Title: Proteins in saliva secreted into artificial diet by the pea aphid clone N116

Pea aphids (Acyrthosiphon pisum) inject saliva into plant tissues while feeding, and some salivary proteins act as effectors that either suppress or trigger plant immunity. Saliva was collected by letting thousands of aphids of clone N116 feed for a day on a chemically defined diet held between Parafilm sheets, then concentrating the proteins left in the diet. N116 is a biotype adapted to lucerne (Medicago sativa) and is virulent on Medicago truncatula plants that carry the RAP1 aphid-resistance locus.

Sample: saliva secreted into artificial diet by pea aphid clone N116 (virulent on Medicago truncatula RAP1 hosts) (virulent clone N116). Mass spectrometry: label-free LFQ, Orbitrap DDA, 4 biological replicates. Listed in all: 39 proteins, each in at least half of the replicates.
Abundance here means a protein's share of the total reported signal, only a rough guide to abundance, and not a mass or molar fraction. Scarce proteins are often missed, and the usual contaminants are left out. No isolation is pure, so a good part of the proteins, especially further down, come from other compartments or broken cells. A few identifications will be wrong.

1. ACPISUM_008374-T1 – angiotensin-converting enzyme [31%]
2. ACPISUM_023448-T1 – aminopeptidase N isoform X1 [11%]
3. ACPISUM_006298-T1 – aminopeptidase N isoform X1 [8.9%]
4. ACPISUM_000319-T1 [7%]
5. ACPISUM_025168-T1 – aminopeptidase N isoform X1 [5.6%]
6. ACPISUM_008664-T1 – uncharacterized protein LOC100570454 [4.3%]
7. ACPISUM_024301-T1 – angiotensin-converting enzyme-like [3.9%]
8. ACPISUM_017457-T1 – trehalase-like isoform X1 [3.7%]
9. ACPISUM_029674-T1 – aminopeptidase N [3.2%]
10. ACPISUM_005699-T1 – aminopeptidase N isoform X1 [2.7%]
11. ACPISUM_011441-T1 – glucose dehydrogenase [2.7%]
12. ACPISUM_012062-T1 – aminopeptidase N-like [2.5%]
13. ACPISUM_002219-T1 – aminopeptidase N isoform X1 [2.3%, found in 3 of 4]
14. ACPISUM_019736-T1 – uncharacterized protein LOC100574284 isoform X1 [1.5%]
15. ACPISUM_018506-T1 – aminopeptidase N [1.4%]
16. ACPISUM_010796-T1 – aminopeptidase N [1.4%]
17. ACPISUM_021545-T1 – aminopeptidase N [1.1%]
18. ACPISUM_012348-T1 – uncharacterized protein LOC100158692 [1.1%]
19. ACPISUM_011553-T1 [0.97%, found in 3 of 4]
20. ACPISUM_012723-T1 – glucose dehydrogenase [0.59%]
21. ACPISUM_020227-T1 – uncharacterized protein LOC103310334 [0.54%]
22. ACPISUM_025240-T1 – aminopeptidase N [0.44%]
23. ACPISUM_020227-T2 – uncharacterized protein LOC100569633 [0.37%]
24. ACPISUM_019857-T1 – peroxidase-like [0.36%]
25. ACPISUM_026119-T1 – aminopeptidase N-like [0.35%]
26. ACPISUM_009258-T1 – aminopeptidase N [0.33%]
27. ACPISUM_024303-T1 – angiotensin-converting enzyme [0.23%]
28. ACPISUM_020816-T1 – peroxidase-like isoform X1 [0.12%]
29. ACPISUM_018507-T1 – aminopeptidase N isoform X1 [0.11%, found in 2 of 4]
30. ACPISUM_010782-T1 – putative sheath protein [0.1%]
31. ACPISUM_003990-T1 – uncharacterized protein LOC100302461 precursor [0.083%]
32. ACPISUM_019854-T1 – peroxidase-like [0.077%, found in 2 of 4]
33. ACPISUM_017388-T1 – uncharacterized protein LOC103309964 [0.045%, found in 2 of 4]
34. ACPISUM_000421-T1 – Mp1-like effector [0.042%]
35. ACPISUM_008675-T1 – uncharacterized protein LOC100162547 precursor [0.031%, found in 2 of 4]
36. ACPISUM_015177-T1 – apolipophorins [0.025%]
37. ACPISUM_029540-T1 – aminopeptidase N [0.018%, found in 2 of 4]
38. ACPISUM_007320-T1 – uncharacterized protein LOC100167449 precursor [0.016%, found in 2 of 4]
39. ACPISUM_015283-T1 – uncharacterized protein LOC100163848 [0.0058%, found in 3 of 4]

Metalloprotease exopeptidases dominate the list: an angiotensin-converting enzyme ranks first, followed by many aminopeptidase N family members. Glucose dehydrogenase, trehalase, peroxidases and a putative sheath protein are also present, consistent with both watery and gelling saliva. Values are each protein's share of the total protein intensity in the sample, not absolute amounts. Saliva collected into artificial diet may lack proteins that are secreted only in response to a host plant.